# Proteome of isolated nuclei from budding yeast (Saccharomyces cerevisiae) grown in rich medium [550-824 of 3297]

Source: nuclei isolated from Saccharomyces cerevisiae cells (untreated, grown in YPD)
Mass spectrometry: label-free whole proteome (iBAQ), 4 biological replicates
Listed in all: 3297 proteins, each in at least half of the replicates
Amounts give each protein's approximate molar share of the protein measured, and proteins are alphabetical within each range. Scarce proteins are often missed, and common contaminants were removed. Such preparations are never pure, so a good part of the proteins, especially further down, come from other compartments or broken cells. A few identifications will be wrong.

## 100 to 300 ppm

| Gene | Annotated in |
| --- | --- |
| ACP1 | mitochondrion |
| AIM17 | mitochondrion |
| AIM29 | cytoplasm |
| AIM45 | mitochondrion |
| AIM46 | mitochondrion |
| AIM9 | mitochondrion |
| ALT1 | mitochondrion |
| APN1 | nucleus |
| ARG5,6 | mitochondrion |
| ARG7 | mitochondrion |
| ARL1 | Golgi |
| ARO3 |  |
| ARP7 | nucleus |
| ARP8 | nucleus and cytoplasm |
| ARP9 | nucleus |
| ASN2 |  |
| ATP11 | mitochondrion |
| ATP16 | mitochondrion |
| ATP20 | mitochondrion |
| BAT2 | cytoplasm |
| BCY1 | cytoplasm and nucleus |
| BOL1 | mitochondrion |
| BUD23 | cytoplasm and nucleus |
| CAP1 | cytoplasm and cytoskeleton |
| CBF1 | nucleus and mitochondrion |
| CBF5 | nucleus and nucleolus |
| CBP3 | mitochondrion |
| CCT3 | cytoplasm |
| CDC10 | membrane and bud neck |
| CDC48 | microsome and endoplasmic reticulum |
| CDS1 | endoplasmic reticulum and cytoplasmic vesicle |
| CHC1 | cytoplasmic vesicle membrane and membrane |
| CIC1 | nucleus and nucleolus |
| CIR2 | mitochondrion |
| COA6 | cytoplasm and nucleus |
| COX5B | mitochondrion |
| CPA1 | cytoplasm |
| CPR5 | endoplasmic reticulum |
| CTR1 | cell membrane |
| CUB1 | cytoplasm and nucleus |
| CYC8 | nucleus |
| DBP5 | cytoplasm and nucleus |
| DBP7 | nucleus and nucleolus |
| DID2 | endosome membrane and endomembrane system |
| DLD3 | cytoplasm |
| DRE2 | cytoplasm and mitochondrion |
| DST1 | nucleus |
| DUG1 | cytoplasm and mitochondrion |
| EBP2 | nucleus and nucleolus |
| ECM15 | cytoplasm and nucleus |
| ECM19 | mitochondrion |
| ELO3 | endoplasmic reticulum |
| EMC1 | endoplasmic reticulum |
| EMC5 | endoplasmic reticulum |
| EMP24 | endoplasmic reticulum and Golgi |
| ERB1 | nucleus and nucleolus |
| ERG13 |  |
| ERG25 | endoplasmic reticulum |
| ERG26 | endoplasmic reticulum |
| ERG28 | endoplasmic reticulum |
| ERG3 | endoplasmic reticulum |
| ERG5 | endoplasmic reticulum |
| ERO1 | endoplasmic reticulum |
| ETR1 | mitochondrion |
| FAA4 | lipid droplet |
| FAS1 |  |
| FAS2 |  |
| FCY1 | cytoplasm and nucleus |
| FIS1 | mitochondrion |
| FKS1 | mitochondrion and cell membrane |
| FRS1 | cytoplasm |
| FRS2 | cytoplasm |
| FSH2 | cytoplasm |
| FUM1 | mitochondrion and cytoplasm |
| FUN12 | cytoplasm |
| GCN1 | cytoplasm |
| GFA1 |  |
| GGA2 | Golgi |
| GLY1 |  |
| GPD1 | cytoplasm and peroxisome |
| GPD2 | cytoplasm and mitochondrion |
| GPI17 | endoplasmic reticulum |
| GRH1 | cytoplasm and Golgi |
| GRX2 | cytoplasm and mitochondrion |
| GRX3 |  |
| GRX4 |  |
| GVP36 | Golgi |
| HAS1 | nucleus and nucleolus |
| HMT1 | nucleus |
| HNT1 |  |
| HOM2 | cytoplasm and cytosol |
| HOM6 |  |
| IDH2 | mitochondrion |
| IES3 | nucleus |
| IES4 | nucleus |
| IES5 | nucleus |
| ILS1 | cytoplasm |
| ILV6 | mitochondrion |
| IMG2 | mitochondrion |
| IMP3 | nucleus and nucleolus |
| IOC2 | nucleus |
| IXR1 | nucleus |
| KGD2 | mitochondrion |
| KRE33 | nucleus and nucleolus |
| KRR1 | nucleus and nucleolus |
| LCB1 | cytoplasm and endoplasmic reticulum |
| LHP1 | nucleus |
| LIP1 | endoplasmic reticulum |
| LOC1 | nucleus and nucleolus |
| LSC2 | mitochondrion |
| LSM5 | nucleus and nucleolus |
| LSM6 | cytoplasm and nucleus |
| MAP1 | cytoplasm |
| MCT1 | mitochondrion |
| MCX1 | mitochondrion |
| MCY1 | mitochondrion |
| MDH3 | peroxisome |
| MET10 |  |
| MET14 |  |
| MET17 | cytoplasm |
| MEU1 | cytoplasm and nucleus |
| MIC12 | mitochondrion |
| MIP1 | mitochondrion |
| MPD2 | endoplasmic reticulum |
| MPM1 | mitochondrion |
| MRP1 | mitochondrion |
| MRP20 | mitochondrion |
| MRPL1 | mitochondrion |
| MRPL11 | mitochondrion |
| MRPL20 | mitochondrion |
| MRPL24 | mitochondrion |
| MRPL25 | mitochondrion |
| MRPL27 | mitochondrion |
| MRPL35 | mitochondrion |
| MRPL36 | mitochondrion |
| MRPL37 | mitochondrion |
| MRPL39 | mitochondrion |
| MRPL50 | mitochondrion |
| MRPL51 | mitochondrion |
| MRPL6 | mitochondrion |
| MRPL7 | mitochondrion |
| MRPL8 | mitochondrion |
| MRPS17 | mitochondrion |
| MRPS8 | mitochondrion |
| MSC7 | endoplasmic reticulum |
| MVD1 |  |
| NCE102 | cell membrane |
| NEW1 | cytoplasm and nucleus |
| NFS1 | mitochondrion |
| NFU1 | mitochondrion |
| NHP10 | nucleus |
| NIP7 | cytoplasm and nucleus |
| NOG1 | nucleus and nucleolus |
| NOG2 | nucleus and nucleolus |
| NOP13 | nucleus and nucleolus |
| NOP15 | cytoplasm and nucleus |
| NOP6 | nucleus and nucleolus |
| NOP7 | nucleus and nucleolus |
| NPL6 | nucleus |
| OM14 | mitochondrion |
| OST5 | endoplasmic reticulum |
| OYE2 | cytoplasm and nucleus |
| PAN1 | cell membrane and endosome membrane |
| PDR12 | cell membrane |
| PDX1 | mitochondrion |
| PGA3 | cell membrane and endoplasmic reticulum |
| PGM1 | cytoplasm |
| PKR1 | endoplasmic reticulum |
| PMT2 | endoplasmic reticulum |
| POC4 | cytoplasm |
| PPA2 | mitochondrion |
| PRE5 | cytoplasm and nucleus |
| PRE8 | cytoplasm and nucleus |
| PRE9 | cytoplasm and nucleus |
| PRP43 | nucleus |
| PSG1 | Golgi and cytoplasmic vesicle |
| PST2 | secreted |
| PTH2 | cytoplasm |
| PUF6 | bud tip and nucleus |
| PUT2 | mitochondrion |
| PXR1 | nucleus and nucleolus |
| RAP1 | nucleus and chromosome |
| RCF1 | mitochondrion |
| RCF2 | mitochondrion |
| RDI1 | cytoplasm |
| RDL2 | mitochondrion |
| REB1 | nucleus |
| RFA2 | nucleus |
| RFA3 | nucleus |
| RFC2 | nucleus |
| RLP24 | cytoplasm and nucleus |
| RNQ1 | cytoplasm and nucleus |
| RPA12 | nucleus and nucleolus |
| RPA43 | nucleus and nucleolus |
| RPB4 | nucleus and cytoplasm |
| RPB5 | nucleus |
| RPC34 | nucleus |
| RPL37A | cytoplasm |
| RPL6A | cytoplasm |
| RPN1 |  |
| RPN11 |  |
| RPN13 | cytoplasm and nucleus |
| RPN6 |  |
| RPN8 |  |
| RPN9 |  |
| RPO21 | nucleus |
| RPS1A | cytoplasm |
| RPT1 | cytoplasm and nucleus |
| RPT2 | cytoplasm and nucleus |
| RPT4 |  |
| RPT6 | cytoplasm and nucleus |
| RRB1 | nucleus |
| RRP5 | nucleus and nucleolus |
| RRP8 | nucleus and nucleolus |
| RRS1 | nucleus |
| RSM19 | mitochondrion |
| RTT102 | nucleus |
| RVS161 | cytoplasm and cytoskeleton |
| SBA1 |  |
| SCM4 | membrane |
| SEC17 | membrane |
| SEC22 | membrane and endoplasmic reticulum |
| SEC23 | cytoplasmic vesicle and copii-coated vesicle membrane |
| SEC61 | endoplasmic reticulum |
| SEC66 | endoplasmic reticulum |
| SEC72 | cytoplasm |
| SER1 |  |
| SFH1 | nucleus |
| SFH5 | cytoplasm and endoplasmic reticulum |
| SHS1 | membrane and bud neck |
| SLM4 | vacuole |
| SNL1 | endoplasmic reticulum and nucleus |
| SNQ2 | membrane |
| SOD1 | cytoplasm and mitochondrion |
| SOP4 | endoplasmic reticulum |
| SPC3 | endoplasmic reticulum |
| SPT16 | nucleus and chromosome |
| SQT1 |  |
| SRO9 | cytoplasm |
| SRP1 | cytoplasm and perinuclear region |
| SUI3 | cytoplasm and cytosol |
| SUR7 | cell membrane |
| SVF1 | Golgi and endoplasmic reticulum |
| SWP1 | endoplasmic reticulum |
| TAE1 | cytoplasm |
| THR1 |  |
| THS1 | cytoplasm |
| TIF3 |  |
| TIF4631 | cytoplasm and p-body |
| TIM12 | mitochondrion |
| TIM54 | mitochondrion |
| TOM71 | mitochondrion |
| TOP2 | nucleus |
| TPM1 | cytoplasm and cytoskeleton |
| TRM112 | cytoplasm and nucleus |
| TSC3 | endoplasmic reticulum |
| TSR2 | cytoplasm and nucleus |
| TUM1 | mitochondrion and cytoplasm |
| TWF1 | cytoplasm and cytoskeleton |
| TYS1 | cytoplasm and nucleus |
| UBA1 | cytoplasm and nucleus |
| VAC8 | vacuole |
| VMA7 | vacuole |
| VMA8 | vacuole |
| VMA9 | vacuole |
| WRS1 | cytoplasm |
| WTM1 | cytoplasm and nucleus |
| YCP4 | cytoplasm and membrane raft |
| YDR341C | cytoplasm and cytosol |
| YIR035C |  |
| YLH47 | mitochondrion |
| YNK1 | cytoplasm and mitochondrion |
| YOR131C | cytoplasm and nucleus |
| YTA12 | mitochondrion |
| YTM1 | nucleus and nucleolus |